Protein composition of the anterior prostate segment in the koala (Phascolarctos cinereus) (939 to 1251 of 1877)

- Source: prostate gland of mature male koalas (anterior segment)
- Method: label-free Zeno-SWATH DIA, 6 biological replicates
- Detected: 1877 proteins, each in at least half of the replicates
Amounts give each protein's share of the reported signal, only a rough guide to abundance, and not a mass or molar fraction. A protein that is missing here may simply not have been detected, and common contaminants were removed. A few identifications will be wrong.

| symbol | protein name | amount (ppm) |
| --- | --- | --- |
| PYCR3 | Pyrroline-5-carboxylate reductase | 130 |
| UCHL1 | Ubiquitin carboxyl-terminal hydrolase | 130 |
| HSD17B4 | Peroxisomal multifunctional enzyme type 2 | 130 |
| GMDS | GDP-mannose 4,6-dehydratase | 130 |
| VPS26A | Vacuolar protein sorting-associated protein 26A isoform X1 | 130 |
| LOC110197405 | Scaffold attachment factor B1-like isoform X2 | 130 |
| IMPA1 | Inositol-1-monophosphatase | 130 |
| CAMK2G | calcium/calmodulin-dependent protein kinase | 130 |
| USO1 | General vesicular transport factor p115 isoform X2 | 130 |
| OLFML3 | Olfactomedin-like protein 3 | 130 |
| ECH1 | Delta(3,5)-Delta(2,4)-dienoyl-CoA isomerase, mitochondrial | 130 |
| NDUFV1 | NADH dehydrogenase [ubiquinone] flavoprotein 1, mitochondrial | 130 |
| PRDX5 | Peroxiredoxin-5 | 130 |
| GLG1 | Golgi apparatus protein 1 | 130 |
| SERPINF1 | Pigment epithelium-derived factor | 130 |
| LAMA4 | Laminin subunit alpha-4 isoform X1 | 130 |
| ATP2A3 | Calcium-transporting ATPase | 130 |
| LOC110212829 | Regucalcin | 130 |
| RDX | Radixin | 130 |
| AP1M2 | AP-1 complex subunit mu-2 isoform X2 | 130 |
| RPS10 | 40S ribosomal protein S10 | 130 |
| SARS | serine--tRNA ligase | 120 |
| NDUFS1 | NADH-ubiquinone oxidoreductase 75 kDa subunit, mitochondrial | 120 |
| PTMA | Prothymosin alpha | 120 |
| PSMA5 | Proteasome subunit alpha type | 120 |
| SAMHD1 | Deoxynucleoside triphosphate triphosphohydrolase SAMHD1 | 120 |
| SAP18 | Histone deacetylase complex subunit SAP18 | 120 |
| CARHSP1 | Calcium-regulated heat-stable protein 1 | 120 |
| PABPC1 | Polyadenylate-binding protein | 120 |
| CAPN5 | calpain-5 | 120 |
| OGDH | 2-oxoglutarate dehydrogenase complex component E1 | 120 |
| FAM3D | Protein FAM3D isoform X2 | 120 |
| NDUFB3 | NADH dehydrogenase [ubiquinone] 1 beta subcomplex subunit 3 | 120 |
| CRIP2 | Cysteine-rich protein 2 | 120 |
| DNAJA2 | DnaJ homolog subfamily A member 2 | 120 |
| ILF2 | Interleukin enhancer-binding factor 2 | 120 |
| PSME1 | Proteasome activator complex subunit 1 | 120 |
| NUCB1 | Nucleobindin-1 | 120 |
| GPD2 | Glycerol-3-phosphate dehydrogenase | 120 |
| NEFM | Neurofilament medium polypeptide | 120 |
| PACSIN2 | Protein kinase C and casein kinase substrate in neurons protein 2 isoform X3 | 120 |
| EPB41L2 | Band 4.1-like protein 2 isoform X6 | 120 |
| CDIPT | CDP-diacylglycerol--inositol 3-phosphatidyltransferase | 120 |
| RBBP7 | Histone-binding protein RBBP7 | 120 |
| KCTD12 | BTB/POZ domain-containing protein KCTD12 | 120 |
| TLN2 | talin-2 | 120 |
| THOP1 | Thimet oligopeptidase | 120 |
| UBE2K | E2 ubiquitin-conjugating enzyme | 120 |
| LOC110206650 | Ubiquitin-conjugating enzyme E2 variant 1 | 120 |
| CHMP3 | Charged multivesicular body protein 3 | 120 |
| GDA | Guanine deaminase | 120 |
| PSMC6 | 26S protease regulatory subunit 10B | 120 |
| HPCAL1 | Hippocalcin-like protein 1 | 120 |
| ASAH1 | Acid ceramidase | 120 |
| KHDRBS1 | KH domain-containing, RNA-binding, signal transduction-associated protein 1 | 120 |
| WARS | Tryptophan--tRNA ligase, cytoplasmic | 120 |
| VTN | Vitronectin | 120 |
| IDH3A | Isocitrate dehydrogenase | 120 |
| FASN | Fatty acid synthase | 120 |
| ATL3 | Atlastin-3 isoform X2 | 120 |
| MAP3K20 | Mitogen-activated protein kinase kinase kinase MLT isoform X2 | 120 |
| TIA1 | Nucleolysin TIA-1 isoform X4 | 120 |
| DYNC1LI1 | Dynein light intermediate chain | 120 |
| LOC110198777 | Dystrophin | 120 |
| COL12A1 | von Willebrand factor A domain-containing protein 1 | 120 |
| ARL1 | ADP-ribosylation factor-like protein 1 | 120 |
| IARS | isoleucine--tRNA ligase | 120 |
| LOC110208347 | Prostaglandin reductase 2 | 120 |
| APEX1 | DNA repair nuclease/redox regulator APEX1 | 120 |
| COPE | Coatomer subunit epsilon | 120 |
| LOC110192444 | RNA helicase | 120 |
| OLA1 | Obg-like ATPase 1 | 120 |
| CD151 | Tetraspanin | 120 |
| RAB5A | small monomeric GTPase | 120 |
| RANBP1 | Ran-specific GTPase-activating protein isoform X2 | 120 |
| SNTB1 | Beta-1-syntrophin | 120 |
| FKBP3 | peptidylprolyl isomerase | 110 |
| CHCHD3 | MICOS complex subunit MIC19 isoform X2 | 110 |
| MTCH2 | Mitochondrial carrier homolog 2 isoform X1 | 110 |
| PFN2 | Profilin | 110 |
| ASL | Argininosuccinate lyase | 110 |
| PSMB2 | Proteasome subunit beta | 110 |
| ACP1 | Low molecular weight phosphotyrosine protein phosphatase | 110 |
| PLPBP | Pyridoxal phosphate homeostasis protein | 110 |
| LOC110220921 | Alpha-1-antichymotrypsin-like | 110 |
| DNM1L | Dynamin-1-like protein | 110 |
| CMAS | N-acylneuraminate cytidylyltransferase | 110 |
| SERPINB1 | Leukocyte elastase inhibitor | 110 |
| LOC110208039 | NADH dehydrogenase [ubiquinone] 1 beta subcomplex subunit 11, mitochondrial | 110 |
| HSD17B12 | Very-long-chain 3-oxoacyl-CoA reductase | 110 |
| LAMA5 | laminin subunit alpha-5 | 110 |
| SERBP1 | Plasminogen activator inhibitor 1 RNA-binding protein isoform X7 | 110 |
| RANGAP1 | ran GTPase-activating protein 1 | 110 |
| PCMT1 | Protein-L-isoaspartate O-methyltransferase | 110 |
| SPCS2 | Signal peptidase complex subunit 2 | 110 |
| GLRX3 | Glutaredoxin-3 | 110 |
| AHCYL1 | Adenosylhomocysteinase | 110 |
| DDAH2 | N(G),N(G)-dimethylarginine dimethylaminohydrolase 2 | 110 |
| MARCKS | Myristoylated alanine-rich C-kinase substrate | 110 |
| CBX3 | Chromobox protein homolog 3 isoform X1 | 110 |
| PRKCD | Protein kinase C delta type | 110 |
| LOC110208920 | Cystatin-C-like | 110 |
| LOC110193720 | Small nuclear ribonucleoprotein-associated protein | 110 |
| EWSR1 | RNA-binding protein EWS isoform X1 | 110 |
| PPP2R5D | Serine/threonine-protein phosphatase 2A 56 kDa regulatory subunit | 110 |
| PSMD13 | 26S proteasome non-ATPase regulatory subunit 13 | 110 |
| VASP | Vasodilator-stimulated phosphoprotein isoform X1 | 110 |
| ETFDH | Electron transfer flavoprotein-ubiquinone oxidoreductase | 110 |
| NAGK | N-acetyl-D-glucosamine kinase | 110 |
| PCBD2 | 4a-hydroxytetrahydrobiopterin dehydratase | 110 |
| CAVIN3 | Protein kinase C delta-binding protein | 110 |
| FAM120A | Constitutive coactivator of PPAR-gamma-like protein 1 isoform X2 | 110 |
| RALA | Ras-related protein Ral-A | 110 |
| EIF3F | Eukaryotic translation initiation factor 3 subunit F | 110 |
| NEXN | Nexilin isoform X5 | 110 |
| RER1 | Protein RER1 | 110 |
| ERI3 | ERI1 exoribonuclease 3 isoform X1 | 110 |
| ACSS1 | Acetyl-coenzyme A synthetase | 110 |
| ITIH1 | Inter-alpha-trypsin inhibitor heavy chain H1 | 110 |
| A2M | Alpha-2-macroglobulin | 110 |
| EFHD2 | EF-hand domain-containing protein D2 | 110 |
| PAFAH1B3 | Platelet-activating factor acetylhydrolase IB subunit alpha1 | 110 |
| USP14 | Ubiquitin carboxyl-terminal hydrolase | 110 |
| RARS | Arginine--tRNA ligase, cytoplasmic | 110 |
| COL15A1 | Collagen alpha-1(XV) chain | 110 |
| CTSZ | cathepsin X | 110 |
| AAMDC | Mth938 domain-containing protein | 110 |
| SCCPDH | Saccharopine dehydrogenase-like oxidoreductase | 110 |
| SLC25A1 | Citrate transport protein | 110 |
| ASS1 | Argininosuccinate synthase | 110 |
| TMEM43 | Transmembrane protein 43 | 110 |
| U2AF1 | Splicing factor U2AF 35 kDa subunit isoform X1 | 110 |
| LOC110219478 | Tubulin alpha chain | 110 |
| EMD | Emerin | 110 |
| SUCLA2 | Succinate--CoA ligase | 110 |
| FDPS | Farnesyl pyrophosphate synthase | 110 |
| ANK3 | Ankyrin-3 isoform X3 | 110 |
| GYG1 | glycogenin glucosyltransferase | 100 |
| LOC110192402 | Lysine--tRNA ligase | 100 |
| NPLOC4 | Nuclear protein localization protein 4 homolog isoform X2 | 100 |
| S100A11 | Protein S100 | 100 |
| VTA1 | vacuolar protein sorting-associated protein VTA1 homolog | 100 |
| AOX1 | aldehyde oxidase | 100 |
| ASMTL | N-acetylserotonin O-methyltransferase-like protein | 100 |
| MRVI1 | Protein MRVI1 isoform X1 | 100 |
| NID2 | nidogen-2 | 100 |
| SNX5 | Sorting nexin | 100 |
| HIBADH | 3-hydroxyisobutyrate dehydrogenase | 100 |
| CAPN6 | Calpain-6 | 100 |
| ATP1A2 | Sodium/potassium-transporting ATPase subunit alpha | 100 |
| F9 | Coagulation factor IX | 100 |
| CAST | Calpastatin | 100 |
| EIF3A | Eukaryotic translation initiation factor 3 subunit A | 100 |
| STIM1 | Stromal interaction molecule 1 isoform X4 | 100 |
| SBDS | Ribosome maturation protein SBDS | 100 |
| STT3A | Dolichyl-diphosphooligosaccharide--protein glycosyltransferase subunit STT3A | 100 |
| RUVBL1 | RuvB-like helicase | 100 |
| DBH | Dopamine beta-hydroxylase | 100 |
| TRIM25 | E3 ubiquitin/ISG15 ligase TRIM25 isoform X1 | 100 |
| TGFB1I1 | Transforming growth factor beta-1-induced transcript 1 protein isoform X1 | 100 |
| PAFAH1B2 | Platelet-activating factor acetylhydrolase IB subunit alpha2 | 100 |
| PSMB6 | Proteasome subunit beta | 100 |
| CA2 | Carbonic anhydrase | 100 |
| ATP2B4 | plasma membrane calcium-transporting ATPase 4 | 100 |
| CUNH19orf70 | MICOS complex subunit MIC13 | 100 |
| APMAP | Adipocyte plasma membrane-associated protein | 100 |
| DNAJC3 | DnaJ homolog subfamily C member 3 | 100 |
| CNP | 2',3'-cyclic-nucleotide 3'-phosphodiesterase | 100 |
| HSPA4L | Heat shock 70 kDa protein 4L | 100 |
| LOC110214758 | Serpin B6 | 100 |
| NAXD | ATP-dependent (S)-NAD(P)H-hydrate dehydratase | 100 |
| ADD1 | Alpha-adducin isoform X6 | 100 |
| UTRN | utrophin | 100 |
| COPS6 | COP9 signalosome complex subunit 6 | 100 |
| TPD52 | Tumor protein D52 isoform X3 | 100 |
| PCK2 | phosphoenolpyruvate carboxykinase (GTP) | 100 |
| CISD2 | CDGSH iron-sulfur domain-containing protein 2 | 100 |
| GBE1 | 1,4-alpha-glucan branching enzyme | 100 |
| SOD2 | Superoxide dismutase | 100 |
| ITIH2 | Inter-alpha-trypsin inhibitor heavy chain H2 | 100 |
| YWHAG | 14-3-3 protein gamma | 100 |
| IST1 | IST1 homolog | 100 |
| GNA13 | Guanine nucleotide-binding protein subunit alpha-13 | 99 |
| UBE2M | E2 NEDD8-conjugating enzyme | 99 |
| API5 | Apoptosis inhibitor 5 isoform X1 | 99 |
| WASL | Neural Wiskott-Aldrich syndrome protein | 99 |
| ACTL6A | Actin-like protein 6A | 99 |
| AIFM1 | Apoptosis-inducing factor 1, mitochondrial | 99 |
| CTBP1 | C-terminal-binding protein 1 isoform X1 | 98 |
| ME1 | Malic enzyme | 98 |
| UGP2 | UTP--glucose-1-phosphate uridylyltransferase | 98 |
| GART | Trifunctional purine biosynthetic protein adenosine-3 | 98 |
| ESYT2 | Extended synaptotagmin-2 | 98 |
| MPST | Sulfurtransferase | 98 |
| BPNT1 | 3'(2'),5'-bisphosphate nucleotidase 1 | 98 |
| FSCN1 | Fascin | 98 |
| ACADS | Short-chain specific acyl-CoA dehydrogenase, mitochondrial | 98 |
| SEC61B | Protein transport protein Sec61 subunit beta | 97 |
| LETM1 | Mitochondrial proton/calcium exchanger protein | 97 |
| SSR4 | Translocon-associated protein subunit delta | 97 |
| NDRG1 | Protein NDRG1 | 97 |
| PPP1R12B | Protein phosphatase 1 regulatory subunit 12B isoform X10 | 97 |
| MAP2K1 | Dual specificity mitogen-activated protein kinase kinase 1 | 97 |
| PSMD3 | 26S proteasome non-ATPase regulatory subunit 3 | 97 |
| DDB1 | DNA damage-binding protein 1 | 97 |
| LOC110217724 | Zinc-alpha-2-glycoprotein-like | 96 |
| STX4 | Syntaxin-4 | 96 |
| EPB41L3 | band 4.1-like protein 3 | 96 |
| CSRP2 | Cysteine and glycine-rich protein 2 | 96 |
| NEK9 | non-specific serine/threonine protein kinase | 96 |
| VAPB | Vesicle-associated membrane protein-associated protein B/C isoform X2 | 96 |
| NAPA | Alpha-soluble NSF attachment protein | 96 |
| LOC110199902 | HLA class I histocompatibility antigen, A-11 alpha chain-like | 96 |
| FBP1 | Fructose-1,6-bisphosphatase 1 | 96 |
| MAT2A | S-adenosylmethionine synthase | 95 |
| QSOX1 | Sulfhydryl oxidase | 95 |
| MECP2 | Methyl-CpG-binding protein 2 | 95 |
| EIF2A | Eukaryotic translation initiation factor 2A | 95 |
| PAK2 | non-specific serine/threonine protein kinase | 94 |
| ACOT7 | Cytosolic acyl coenzyme A thioester hydrolase isoform X2 | 94 |
| LOC110198712 | Aflatoxin B1 aldehyde reductase member 2-like | 94 |
| SEC11A | Signal peptidase complex catalytic subunit SEC11 | 94 |
| GPX1 | Glutathione peroxidase | 94 |
| PRPSAP1 | Phosphoribosyl pyrophosphate synthase-associated protein 1 isoform X1 | 94 |
| EHD4 | EH domain-containing protein 4 | 94 |
| PDLIM5 | PDZ and LIM domain protein 5 | 93 |
| ERMP1 | Endoplasmic reticulum metallopeptidase 1 isoform X1 | 93 |
| SMC3 | Structural maintenance of chromosomes protein | 93 |
| LGALS3 | Galectin | 93 |
| MCCC2 | methylcrotonoyl-CoA carboxylase | 93 |
| SDHC | Succinate dehydrogenase cytochrome b560 subunit, mitochondrial | 93 |
| GFPT1 | glutamine--fructose-6-phosphate transaminase (isomerizing) | 93 |
| MAPK3 | Mitogen-activated protein kinase | 93 |
| DDX23 | RNA helicase | 93 |
| FAM172A | Protein FAM172A isoform X2 | 93 |
| TINAGL1 | Tubulointerstitial nephritis antigen-like | 92 |
| ADIPOQ | Adiponectin | 92 |
| GPD1L | Glycerol-3-phosphate dehydrogenase | 92 |
| LOC110211695 | Cytochrome b-c1 complex subunit 8 | 92 |
| DPP3 | Dipeptidyl peptidase 3 | 92 |
| UBXN1 | UBX domain-containing protein 1 | 92 |
| PGLS | 6-phosphogluconolactonase | 92 |
| SRSF7 | Serine/arginine-rich splicing factor 7 isoform X2 | 91 |
| HCFC1 | host cell factor 1 | 91 |
| RPL37A | 60S ribosomal protein L37a | 91 |
| PITPNA | Phosphatidylinositol transfer protein alpha isoform | 91 |
| SGTA | Small glutamine-rich tetratricopeptide repeat-containing protein alpha isoform X2 | 91 |
| SRRT | Arsenite-resistance protein 2 | 91 |
| SLC3A2 | 4F2 cell-surface antigen heavy chain isoform X2 | 91 |
| SLC26A2 | Sulfate transporter | 91 |
| ETF1 | Eukaryotic peptide chain release factor subunit 1 | 91 |
| WASF2 | Wiskott-Aldrich syndrome protein family member | 91 |
| TOMM70 | Mitochondrial import receptor subunit TOM70 | 91 |
| CRABP2 | Cellular retinoic acid-binding protein 2 | 91 |
| SEC11C | Signal peptidase complex catalytic subunit SEC11 | 90 |
| LOC110206064 | Alpha-L-fucosidase | 90 |
| TSPAN13 | Tetraspanin-13 isoform X1 | 90 |
| LOC110198713 | Aflatoxin B1 aldehyde reductase member 2-like | 90 |
| FAM129A | Protein Niban | 90 |
| PBXIP1 | Pre-B-cell leukemia transcription factor-interacting protein 1 | 90 |
| HINT2 | Histidine triad nucleotide-binding protein 2, mitochondrial isoform X1 | 90 |
| CLTA | Clathrin light chain | 90 |
| AKR1E2 | 1,5-anhydro-D-fructose reductase | 89 |
| NOP56 | Nucleolar protein 56 | 89 |
| ATOX1 | Copper transport protein ATOX1 | 89 |
| MAP1B | Microtubule-associated protein 1B isoform X1 | 89 |
| CD44 | CD44 antigen | 89 |
| SLC25A12 | Calcium-binding mitochondrial carrier protein Aralar1 isoform X2 | 89 |
| KIF5B | Kinesin-like protein | 89 |
| SNRPA1 | U2 small nuclear ribonucleoprotein A' | 89 |
| ATP6V1B2 | Vacuolar proton pump subunit B | 89 |
| SF1 | Splicing factor 1 | 88 |
| BIN1 | myc box-dependent-interacting protein 1 | 88 |
| PLXNB2 | plexin-B2 | 88 |
| SNU13 | NHP2-like protein 1 | 88 |
| FKBP5 | peptidylprolyl isomerase | 88 |
| CREG1 | Protein CREG1 isoform X1 | 88 |
| ACSF2 | Medium-chain acyl-CoA ligase ACSF2, mitochondrial | 88 |
| GNG12 | Guanine nucleotide-binding protein subunit gamma | 88 |
| PDAP1 | 28 kDa heat- and acid-stable phosphoprotein | 87 |
| MSRA | peptide-methionine (S)-S-oxide reductase | 87 |
| UGGT1 | UDP-glucose:glycoprotein glucosyltransferase 1 isoform X1 | 87 |
| HM13 | minor histocompatibility antigen H13 | 87 |
| CPVL | Probable serine carboxypeptidase CPVL isoform X2 | 87 |
| ECHDC1 | Ethylmalonyl-CoA decarboxylase | 87 |
| GLA | Alpha-galactosidase | 87 |
| SNX2 | Sorting nexin-2 isoform X2 | 87 |
| SYNGR2 | Synaptogyrin | 87 |
| SNRNP70 | U1 small nuclear ribonucleoprotein 70 kDa | 87 |
| ABCE1 | ATP-binding cassette sub-family E member 1 | 87 |
| MATN2 | matrilin-2 | 86 |
| VWA1 | von Willebrand factor A domain-containing protein 1 | 86 |
| SEC23A | Protein transport protein SEC23 | 86 |
| NEFL | Neurofilament light polypeptide | 85 |
| COL18A1 | Collagen alpha-1(XVIII) chain isoform X4 | 85 |
| BCAP29 | B-cell receptor-associated protein | 85 |
| SNAP23 | Synaptosomal-associated protein | 85 |
| PPP1R7 | Protein phosphatase 1 regulatory subunit 7 isoform X1 | 85 |
| ROCK1 | Rho-associated protein kinase | 85 |
| HRAS | small monomeric GTPase | 85 |
| YARS | Tyrosine--tRNA ligase | 85 |
| SFXN1 | Sidoreflexin | 84 |
| SVIL | Supervillin isoform X9 | 84 |
| ALDH16A1 | Aldehyde dehydrogenase family 16 member A1 | 84 |
| CD14 | Monocyte differentiation antigen CD14 | 84 |
| LYN | Tyrosine-protein kinase | 84 |
| EIF2S2 | Eukaryotic translation initiation factor 2 subunit 2 | 84 |
| LOC110216678 | 26S proteasome non-ATPase regulatory subunit 4 | 84 |
| PDCD6 | Programmed cell death protein 6 isoform X1 | 84 |
| LOC110207122 | von Willebrand factor A domain-containing protein 5A-like | 84 |
| LOC110221226 | NADPH--cytochrome P450 reductase | 84 |
| ITGA3 | Integrin alpha-3 | 84 |
| NUDC | Nuclear migration protein nudC | 84 |